## RNJ1 (chloroplast RNase J___(1 of 1) 3.5.2.6 - Beta-lactamase / Penicillinase), Chlamydomonas reinhardtii

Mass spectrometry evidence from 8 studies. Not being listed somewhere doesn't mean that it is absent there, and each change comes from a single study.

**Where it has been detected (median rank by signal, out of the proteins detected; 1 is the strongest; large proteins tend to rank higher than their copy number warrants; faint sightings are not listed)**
• cultured cells; no. 1200 of 2900 (6 studies, 900 to 2000)

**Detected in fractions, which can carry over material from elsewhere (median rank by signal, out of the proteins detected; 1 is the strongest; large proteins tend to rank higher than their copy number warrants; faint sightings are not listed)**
• cultured cells, membranes; no. 190 of 1800 (1 study)

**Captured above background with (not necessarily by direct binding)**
• HA-tagged uS3 pull-down (chloramphenicol) vs wild-type untagged control pull-down — anti-HA pull-downs from Chlamydomonas reinhardtii cells — 97x (n=3)